CMPK2 (UMP-CMP kinase 2, mitochondrial) in Homo sapiens

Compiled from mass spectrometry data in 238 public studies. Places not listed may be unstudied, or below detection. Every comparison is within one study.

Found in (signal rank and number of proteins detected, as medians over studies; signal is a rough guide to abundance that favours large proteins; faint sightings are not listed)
- MCF7-TR cells | no. 580 of 3100 (1 study)
- blood | no. 620 of 3400 (1 study)
- KG-1 cells | no. 830 of 6000 (1 study)
- KBM-7 cells | no. 950 of 7500 (1 study)
- cervical squamous cell carcinoma cells | no. 870 of 6300 (1 study)
- NB4 cells | no. 730 of 3800 (1 study)
- KG-1a cells | no. 930 of 6000 (1 study)
- hCMEC/D3 cells | no. 690 of 3200 (1 study)
- THP-1 cells (Homo sapiens with Mycobacterium marinum) | no. 770 of 3100 (1 study)
- microglia | no. 1200 of 7200 (1 study)
- glomeruli | no. 890 of 3400 (2 studies, 350 to 1400)
- bronchoalveolar lavage fluid | no. 1000 of 4600 (1 study)
- TEX cells | no. 1400 of 6800 (1 study)
- nasal mucosa | no. 1100 of 4000 (1 study)
- jejunal enterocytes | no. 1400 of 6200 (1 study)
- reticulocytes | no. 600 of 1200 (1 study)
- mesenchymal stem cells | no. 1500 of 6800 (1 study)
- BT40 cells | no. 1300 of 4600 (1 study)
- macrophages | no. 1100 of 3600 (2 studies, 1100 to 1200)
- bone marrow reticulocytes | no. 800 of 1700 (1 study)
- umbilical vein endothelial cells | no. 1600 of 6500 (1 study)
- jejunal mucosa | no. 1600 of 6400 (1 study)
- HEL92.1.7 cells | no. 1600 of 5800 (1 study)
- HFF-1 cells (Homo sapiens with Human betaherpesvirus 5) | no. 1500 of 5100 (1 study)
- PEER cells | no. 1300 of 3400 (1 study)
- DKFZ-BT40 cells | no. 1600 of 5600 (1 study)
- pericytes (Homo sapiens with Severe acute respiratory syndrome coronavirus 2) | no. 1800 of 6500 (1 study)
- pericytes (Homo sapiens with Human immunodeficiency virus 1 with Severe acute respiratory syndrome coronavirus 2) | no. 1800 of 6500 (1 study)
- upper respiratory tract swabs (Homo sapiens with Severe acute respiratory syndrome coronavirus 2) | no. 760 of 1200 (1 study)
- iPSC-derived macrophages | no. 1900 of 7200 (2 studies, 1700 to 2100)
- monocyte-derived macrophages | no. 1700 of 5700 (5 studies, 700 to 3300)
- sperm | no. 1500 of 4500 (6 studies, 1400 to 2600)
- pericytes | no. 1900 of 6500 (1 study)
- HSB-2 cells | no. 1400 of 3300 (1 study)
- CD8+ T cells | no. 1300 of 2900 (1 study)
- HEL cells | no. 1800 of 5500 (1 study)
- OCI-Ly1 cells | no. 2200 of 7900 (1 study)
- memory T cells | no. 1900 of 5500 (1 study)
- Panc 10.05 cells | no. 1900 of 5500 (1 study)
- breast tumor | no. 1800 of 4500 (4 studies, 800 to 3200)
- induced regulatory T cells | no. 1600 of 3500 (1 study)
- SW1990 cells | no. 2300 of 7000 (1 study)
- occipital cortex | no. 1700 of 3800 (1 study)
- pancreatic cancer cell lines | no. 1700 of 3500 (1 study)
- white matter | no. 2000 of 5200 (2 studies, 1600 to 2400)
- OCI-AML3 cells | no. 1900 of 4300 (1 study)
- MOLT-4 cells | no. 2100 of 5600 (2 studies, 1600 to 2700)
- CD34+ hematopoietic stem/progenitor cells | no. 2400 of 7000 (1 study)
- THP-1 cells | no. 2000 of 4800 (7 studies, 1600 to 3500)
- vertebra bone marrow | no. 2200 of 5400 (1 study)
- SET-2 cells | no. 2300 of 5900 (1 study)
- DKFZ-BT66 cells | no. 2300 of 5700 (1 study)
- mobilized peripheral blood CD34+ cells | no. 2800 of 8300 (1 study)
- ovarian tumor | no. 2700 of 8100 (2 studies, 2700 to 2800)
- olfactory mucosa | no. 1800 of 3300 (1 study)
- perirhinal cortex | no. 2200 of 4900 (1 study)
- pancreatic ductal adenocarcinoma xenograft (Homo sapiens with Mus musculus) | no. 1600 of 2800 (1 study)
- skin-derived mast cells | no. 2000 of 4100 (1 study)
- ALL-SIL cells | no. 1800 of 3300 (1 study)
- tear fluid | no. 1700 of 3100 (4 studies, 1500 to 2100)
- iPSC-derived microglia | no. 2500 of 6500 (3 studies, 1100 to 3000)
- HFFF2 cells (Homo sapiens with Human betaherpesvirus 5) | no. 2600 of 6800 (1 study)
- ME-1 cells | no. 2400 of 5800 (1 study)
- naive T cells | no. 2300 of 5400 (1 study)
- CD8+ T cell clones | no. 1700 of 2800 (1 study)
- H460 cells | no. 2600 of 6500 (1 study)
- olfactory bulb | no. 1800 of 3000 (2 studies, 1700 to 1900)
- AML cells | no. 2500 of 6000 (3 studies, 1500 to 3500)
- UT-7 cells | no. 2600 of 5900 (1 study)
- CCRF-CEM cells | no. 2000 of 3600 (1 study)
- Jurkat cells | no. 2900 of 7100 (10 studies, middle half 2400 to 4100)
- THP-1 macrophages | no. 2500 of 5200 (4 studies, 1300 to 4100)
- pelvis bone marrow | no. 2500 of 5500 (1 study)
- valve interstitial cells | no. 3000 of 7600 (1 study)
- meninges | no. 2000 of 3100 (1 study)
- blood neutrophils | no. 2300 of 4200 (2 studies, 1600 to 3100)
- LOUCY cells | no. 2200 of 3600 (1 study)
- leukemic stem/progenitor cells | no. 3200 of 7800 (1 study)
- substantia nigra | no. 2600 of 5000 (2 studies, 1600 to 3600)
- prefrontal cortex | no. 3400 of 8500 (1 study)
- bone marrow plasma cells | no. 2800 of 5900 (1 study)
- K562 cells | no. 3100 of 6900 (12 studies, middle half 2100 to 4100)
- kidney tubules | no. 2600 of 5000 (1 study)
- skin | no. 2800 of 5400 (1 study)
- lung | no. 3200 of 7300 (4 studies, 2200 to 4000)
- lung tumor | no. 3100 of 6600 (3 studies, 2900 to 3200)
- AML blasts | no. 2700 of 5000 (1 study)
- entorhinal cortex | no. 2600 of 4800 (1 study)
- CA1 region of hippocampus | no. 2800 of 5300 (1 study)
- motor cortex | no. 2100 of 3000 (1 study)
- temporal lobe | no. 2400 of 3800 (1 study)
- pelvis | no. 2800 of 5400 (1 study)
- SKM-1 cells | no. 3000 of 6000 (1 study)
- prostate cancer organoids | no. 3200 of 7100 (1 study)
- aortic valve | no. 2400 of 3800 (1 study)
- liver | no. 2800 of 5300 (3 studies, 1800 to 4700)
- COR-L24 cells | no. 3600 of 8500 (1 study)
- glioblastoma | no. 3600 of 8300 (2 studies, 3300 to 3900)
- vertebra | no. 3000 of 5700 (1 study)
- pancreatic tumor | no. 3600 of 8200 (2 studies, 3500 to 3700)
- THP-1 cells (Homo sapiens with Semliki Forest virus) | no. 2800 of 4900 (1 study)
- hippocampus | no. 2800 of 4800 (3 studies, 2600 to 2800)
- exocrine pancreas parenchyma | no. 3100 of 5900 (1 study)
- A549 cells | no. 3300 of 6500 (4 studies, 2600 to 4600)
- HUVEC | no. 3200 of 6000 (1 study)
- left ventricle | no. 3200 of 6100 (2 studies, 2800 to 3700)
- right atrium | no. 3000 of 5300 (1 study)
- pleura | no. 3100 of 5500 (1 study)
- pancreas | no. 3300 of 6300 (2 studies, 2300 to 4200)
- colorectal adenoma | no. 3300 of 6300 (2 studies, 3100 to 3500)
- brainstem | no. 2700 of 4000 (1 study)
- Kasumi-1 cells | no. 2800 of 4500 (1 study)
- monocytes | no. 2600 of 3900 (1 study)
- MUTZ-3 cells | no. 2700 of 4200 (1 study)
- head and neck squamous cell carcinoma tumor | no. 4100 of 9200 (1 study)
- T cells | no. 3100 of 5100 (1 study)
- CD4+CCR6+ T cells | no. 3100 of 5000 (1 study)
- temporal cortex | no. 2800 of 4300 (1 study)
- skull | no. 3100 of 5100 (1 study)
- OCI-AML5 cells | no. 3400 of 5900 (1 study)
- colorectal tumor | no. 4000 of 8000 (2 studies, 2700 to 5200)
- cerebral organoids | no. 3500 of 6100 (1 study)
- skull bone marrow | no. 3000 of 4300 (1 study)
- exocrine pancreas | no. 3700 of 6700 (1 study)
- left atrium | no. 3300 of 5300 (1 study)
- cerebral cortex | no. 3500 of 6100 (2 studies, 3500 to 3600)
- heart left ventricle | no. 3800 of 6800 (2 studies, 3500 to 4000)
- gingival fibroblasts (Homo sapiens with Human alphaherpesvirus 1) | no. 3300 of 5200 (1 study)
- MOLM-13 cells | no. 3800 of 6600 (2 studies, 1100 to 6400)
- MEG-01 cells | no. 4000 of 7300 (2 studies, 3500 to 4400)
- kidney | no. 3700 of 6400 (1 study)
- breast | no. 3800 of 6600 (2 studies, 3100 to 4400)
- thoracic aorta | no. 3900 of 6800 (1 study)
- CD8+ CAR-T cells | no. 3800 of 6400 (1 study)
- peripheral blood mononuclear cells | no. 3800 of 6300 (3 studies, 3200 to 3900)
- SK-MEL-28 cells | no. 5000 of 11000 (1 study)
- pancreatic stroma | no. 3500 of 5300 (1 study)
- THP-1 macrophages (Homo sapiens with Vaccinia virus) | no. 4200 of 7200 (1 study)
- peripheral blood AML blasts | no. 3700 of 5500 (1 study)
- iPSC-derived astrocytes | no. 3600 of 5200 (1 study)
- EOL-1 cells | no. 3800 of 5900 (1 study)
- melanoma | no. 4300 of 7300 (1 study)
- pancreatic islets | no. 3800 of 5800 (2 studies, 3200 to 4500)
- placenta barrier model | no. 4300 of 7000 (1 study)
- peripheral blood leukemia cells | no. 3900 of 5600 (1 study)
- LS180 cells | no. 5400 of 11000 (1 study)
- myocardium | no. 4100 of 6000 (1 study)
- MD55A3 cells | no. 4700 of 7700 (1 study)
- skin organoid epidermis | no. 4500 of 7100 (1 study)
- HT-29 cells | no. 5300 of 9400 (2 studies, 5100 to 5600)
- liver metastasis | no. 4600 of 7000 (1 study)
- medulloblastoma | no. 5000 of 8200 (1 study)
- medulloblastoma tumor | no. 5100 of 8300 (1 study)
- organotypic epidermis | no. 4600 of 6700 (1 study)
- iPSC-derived dopaminergic neurons | no. 5300 of 8800 (1 study)
- MDA-MB-468 cells | no. 5400 of 8800 (2 studies, 4100 to 6600)
- Calu-3 cells (Homo sapiens with Severe acute respiratory syndrome coronavirus 2) | no. 5000 of 7400 (1 study)
- HEK293 cells | no. 5800 of 9900 (2 studies, 4300 to 7300)
- SU.86.86 cells | no. 5200 of 7900 (1 study)
- TT cells | no. 5400 of 8100 (1 study)
- NCI-H660 cells | no. 6100 of 9500 (1 study)
- Merkel cell carcinoma xenograft tumor (Homo sapiens with Mus musculus) | no. 6600 of 11000 (1 study)
- HCT116 cells | no. 7400 of 11000 (1 study)

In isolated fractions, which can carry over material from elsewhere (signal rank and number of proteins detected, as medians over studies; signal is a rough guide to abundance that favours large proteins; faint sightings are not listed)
- MDS-L cells, nucleus | no. 380 of 2400 (1 study)
- K562 cells, mitochondria | no. 540 of 3100 (1 study)
- cerebral cortex, microvessels | no. 1000 of 6100 (1 study)

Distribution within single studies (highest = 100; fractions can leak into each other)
- urinary tract cancer cells 100, autonomic ganglia cancer cell lines 85, haematopoietic and lymphoid cancer cell lines 63, upper aerodigestive tract cancer cell lines 55, down to thyroid cancer cells 17
- HCC1187 cells 100, HCC70 cells 84, HCC1937 cells 64, BT-549 cells 41, down to SK-BR-3 cells 20
- HCC1937 cells 100, MDA-MB-468 cells 58, SUM185PE cells 46, HCC2157 cells 38, down to MDA-MB-453 cells 25
- Kupffer cells 100, liver sinusoidal endothelial cells 3
- KG-1 cells 100, KG-1a cells 83, HEL92.1.7 cells 40, SET-2 cells 23, down to OCI-AML2 cells 1
- PEER cells 100, COG-LL-332h cells 97, BE-13 cells 83, CCRF-HSB-2 cells 67, down to TANOUE cells 13
- COR-L24 cells 100, SU.86.86 cells 27, TT cells 26
- SK-N-AS cells 100, Jurkat cells 85, HEK293T cells 55, CAL-33 cells 47
- PANC-1 cells 100, Panc 10.05 cells 69, SW1990 cells 59, HPAC cells 2
- K562 cells 100, MOLM-16 cells 70, NOMO-1 cells 10

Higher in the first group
- IFNα (500 U/ml, 16 h) vs no IFNα, in V5-EGFP expressing cells, in human A549 cells expressing doxycycline-induced V5-tagged proteins: quantified only in EGFP IFN (n=3)
- influenza A virus infection (18 h) vs mock, in human A549 cells: 5.5x (n=3)
- wild-type IFN-beta 10x vs mock, in human A549 lung epithelial cells carrying an ISG15-promoter Renilla reporter (AIR cells): quantified only in WT IFNb 10x (n=3)
- IFN-beta deltaS13 1x vs mock, in human A549 lung epithelial cells carrying an ISG15-promoter Renilla reporter (AIR cells): quantified only in dS13 IFNb 1x (n=3)
- IFN-beta deltaS13 10x vs mock, in human A549 lung epithelial cells carrying an ISG15-promoter Renilla reporter (AIR cells): quantified only in dS13 IFNb 10x (n=3)
- IFN-beta deltaS13 vs wild-type IFN-beta, both at 1x dose, in human A549 lung epithelial cells carrying an ISG15-promoter Renilla reporter (AIR cells): 5.1x (n=3)
- nsp15 H235A EndoU mutant vs wild-type SARS-CoV-2 (48 h), in human stem cell-derived lung alveolar type II epithelial cells: 2.7x (n=3)
- nsp15 H235A EndoU mutant vs wild-type SARS-CoV-2 (72 h), in human stem cell-derived lung alveolar type II epithelial cells: 4.5x (n=3)
- nsp15 K290A EndoU mutant vs wild-type SARS-CoV-2 (72 h), in human stem cell-derived lung alveolar type II epithelial cells: 4.9x (n=3)
- EBV infection (4 days) vs uninfected, in primary B cells isolated from human peripheral blood and cultured: 1.4x (n=3)
- EBV infection (7 days) vs uninfected, in primary B cells isolated from human peripheral blood and cultured: 1.5x (n=3)
- ancestral SARS-CoV-2 (3 days) vs UV-inactivated ancestral virus, in human Calu-3 lung adenocarcinoma cells: 4.2x (n=3)
- ancestral SARS-CoV-2 (3 days) vs not infected, in human Calu-3 lung adenocarcinoma cells: 4.6x (n=3)
- alpha variant SARS-CoV-2 (3 days) vs not infected, in human Calu-3 lung adenocarcinoma cells: 4.7x (n=3)
- ancestral SARS-CoV-2 (7 days) vs UV-inactivated ancestral virus, in human Calu-3 lung adenocarcinoma cells: 3x (n=3); this study has 2 more such comparisons
- 100 U interferon-beta vs vehicle at time point 6, in primary human CD4 T cells: 2.7x (n=4)
- 1000 U interferon-beta vs vehicle at time point 6, in primary human CD4 T cells: 2.6x (n=4)
- 100 U interferon-beta vs vehicle at time point 7, in primary human CD4 T cells: 8x (n=4)
- 1000 U interferon-beta vs vehicle at time point 7, in primary human CD4 T cells: 8x (n=4)
- toxic epidermal necrolysis vs healthy skin, in pan-cytokeratin-positive keratinocytes laser-microdissected from FFPE skin biopsies of people: quantified only in TEN (n=5)
- polychromatophilic stage vs late basophilic stage, in FACS-sorted erythroid cells from in vitro differentiation of human CD34+ hematopoietic stem and progenitor cells: 2x (n=4)
- HSV-1 infection 36 h vs 0 h, in human gingival fibroblasts cultured in vitro: 10x (n=3)
- HSV-1 infection 48 h vs 0 h, in human gingival fibroblasts cultured in vitro: 12x (n=3)
- HSV-1 infection 72 h vs 0 h, in human gingival fibroblasts cultured in vitro: 16x (n=3)
- TNF-α vs vehicle control, in human HaCaT keratinocyte cell pellets: quantified only in TNF-α (n=5)
- IFNα2a vs untreated, in USP18 knockout, in human HAP1 cells: quantified only in KO + IFN (n=3)
- HCMV infection (48 h) vs mock, in wild-type cells, in human HFF-1 foreskin fibroblasts: quantified only in WT HCMV 48h (n=4)
- HCMV infection (72 h) vs mock, in wild-type cells, in human HFF-1 foreskin fibroblasts: quantified only in WT HCMV 72h (n=4)
- HCMV infection (48 h) vs mock, in ZAP knockout cells, in human HFF-1 foreskin fibroblasts: quantified only in KO HCMV 48h (n=4)
- HCMV infection (72 h) vs mock, in ZAP knockout cells, in human HFF-1 foreskin fibroblasts: quantified only in KO HCMV 72h (n=4)
- interferon gamma vs untreated, in cultured human umbilical vein endothelial cells: 14x (n=3)
- TNFα and IL-1β stimulation (7 days) vs unstimulated, in small extracellular vesicles from the supernatant of human iPSC-derived astrocytes: quantified only in TNFα+IL-1β D7 (n=5)
- passage 0 vs day 17 of differentiation, in human induced pluripotent stem cells differentiated into keratinocytes in culture: 2.8x (n=5)
- basal-out suspension culture vs Matrigel culture, both in differentiation medium for 6 days, in human jejunal enteroids derived from adult stem cells: 31x (n=4)
- apical-out suspension culture vs Matrigel culture, both in differentiation medium for 6 days, in human jejunal enteroids derived from adult stem cells: 59x (n=4)
- RNF19B activation vs non-targeting control, both after CTL019 CAR-T cells, in human JeKo-1 mantle cell lymphoma cells with CRISPR activation: 1.9x (n=3)
- CTL019 CAR-T cells (3 days) vs no CAR-T cells, non-targeting control, in human JeKo-1 mantle cell lymphoma cells with CRISPR activation: 5.3x (n=3)
- interferon gamma vs untreated, in cultured human liver endothelial cells: quantified only in Liver IFNγ (n=3)
- interferon gamma vs untreated, in cultured human lung endothelial cells: 13x (n=3)
- M1 macrophages vs monocytes, in monocyte-derived myeloid cells from healthy human blood donors vs monocytes from healthy human blood donors: 10x (n=3)
- IFNγ (250 U/ml, 48 h) vs untreated, in human MD55A3 melanoma cells: 11x (n=2)
- cytokine treatment vs untreated, in human melanoma cells (total cell lysate): 17x (n=3)
- M1 polarization (LPS + IFN-gamma) vs M2 polarization (IL-4 + IL-13), in in vitro polarized macrophages derived from blood monocytes of healthy donors: 10x (n=3)
- SARS-CoV-2 infection (72 h) vs mock infection, in primary human nasal epithelial cells differentiated at air-liquid interface: 1.5x (n=6)
- IFN-γ (24 h) vs no IFN-γ, both with negative control siRNA, in human NCI-H1944 lung adenocarcinoma cells: 2.7x (n=3)
- IFN-γ (48 h) vs no IFN-γ, both with negative control siRNA, in human NCI-H1944 lung adenocarcinoma cells: 3.2x (n=3)
- IFN-γ (24 h) vs no IFN-γ, both with PTP4A1 siRNA, in human NCI-H1944 lung adenocarcinoma cells: 3.1x (n=3)
- IFN-γ (48 h) vs no IFN-γ, both with PTP4A1 siRNA, in human NCI-H1944 lung adenocarcinoma cells: 3.1x (n=3)
- severe COVID-19 vs healthy, in cytosol of blood neutrophils from people: quantified only in severe COVID-19 (n=4)
- DOT1L inhibitor plus EZH2 inhibitor vs DMSO, in human OCI-Ly18 diffuse large B cell lymphoma cells: 1.7x (n=4)
- DOT1L inhibitor plus EZH2 inhibitor vs DMSO, in human OCI-Ly8 diffuse large B cell lymphoma cells: quantified only in Combination (n=4)
- 500 nM brequinar (7 days) vs DMSO, in human PaTu-8902 pancreatic cancer cells: 3x (n=3)
- 5 uM brequinar (7 days) vs DMSO, in human PaTu-8902 pancreatic cancer cells: 2.1x (n=3)
- PC3 prostate cancer cells vs benign RWPE-1 cells, both in MEM, in human PC3 prostate cancer cells vs human RWPE-1 benign prostate epithelial cells: 4.4x (n=3)
- CTCF degradation by IAA (48 h) vs untreated, in human SEM B-cell acute lymphoblastic leukemia cells carrying an auxin-inducible degron on CTCF: 1.6x (n=3)
- IFNγ priming vs no priming, both infected with EPEC-0 for 2 h, in human SNU-C5 colorectal cancer cells: 2.2x (n=2)
- IFNγ priming vs no priming, both infected with EPEC-1 for 2 h, in human SNU-C5 colorectal cancer cells: 2.6x (n=2)
- Semliki Forest virus infection vs mock, in human THP-1 cells: 2.2x (n=4)
- interferon alpha (10 ng/mL, 16 h) vs untreated, in human THP-1 monocytic cells: 2.4x (n=3)
- LPS (100 ng/ml, 8 h) vs unstimulated, in PMA-differentiated human THP-1 cells expressing dCas9-KRAB (CRISPRi): 2.3x (n=6)
- 40 nM bis-HTE-dd-cGAMP for 18 h vs untreated, in human THP-1 monocytic cells: 6x (n=4)
- heat-inactivated MVA (12 h) vs mock-infected (12 h), in PMA-differentiated human THP-1 macrophages: 2.3x (n=2)
- LPS + IFNγ (48 h) vs PBS control, in PMA-differentiated human THP-1 macrophages: 8.7x (n=4)
- tRNALeu(TAA) transfection vs no tRNA, both with 100 nM camptothecin, in human TOV-112D ovarian cancer cells treated with transfection reagent: 12x (n=3)
- BAP1 overexpression vs control, in trophoblast organoids derived from human trophoblast stem cells: quantified only in Organoid BAP1-OE (n=3)
- DON vs untreated, in human U1 promonocytic cells latently infected with HIV-1: 1.4x (n=3)
- DON vs untreated, in human U937 promonocytic cells: 1.4x (n=3)
- DON plus prostratin vs untreated, in human U937 promonocytic cells: 1.4x (n=3)

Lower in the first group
- imatinib-resistant ImR vs parental K562, both drug-free, in human K562 chronic myeloid leukemia cells and their imatinib-resistant derivative ImR: 2.2x (n=4)
- M2a vs M1 polarization, both in 2D culture, in human macrophages cultured on type I collagen: 15x (n=2)
- crenolanib plus HPI-1 combination vs DMSO control, in human MOLM-14 acute myeloid leukemia cells: 1.4x (n=3)
- M2a (M-CSF, then IL-4 and IL-13) vs M1 (GM-CSF, then LPS and IFN-γ), in primary human monocyte-derived macrophages differentiated in vitro from blood CD14+ monocytes: quantified only in M1 (n=4)
- 48 h after enzymatic dissociation vs undissociated monolayer, in human induced pluripotent stem cell-derived retinal pigment epithelium monolayers: 1.4x (n=3)
- 2-bromopalmitate vs DMSO vehicle, in PMA-differentiated human THP-1 macrophages stimulated with LPS and IFNγ for 3 h: 1.9x (n=3)
- TBXT-inhibiting DARPin D4 vs control DARPin E3_5, both with non-targeting sgRNA, in human UM-Chor1 chordoma cells expressing Cas9: 6.3x (n=3)
- TBXT-inhibiting DARPin D4 vs control DARPin E3_5, both with IGFBP3 knockout, in human UM-Chor1 chordoma cells expressing Cas9: 3x (n=3)
- reconditioning with whole blood vs decellularized, in tissue-engineered human veins: 1.4x (n=15)

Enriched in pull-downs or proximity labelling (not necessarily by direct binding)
- PPP4R3A-Venus vs Venus alone, V5 control cells, untreated, in affinity purifications from human OVCAR5 cells: 3.1x (n=3)

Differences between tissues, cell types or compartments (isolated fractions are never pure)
- FOXJ1-positive vs FOXJ1-negative epithelium, in laser-microdissected epithelial cells from human fallopian tube lesions and high-grade serous carcinoma: 1.7x higher (n=25)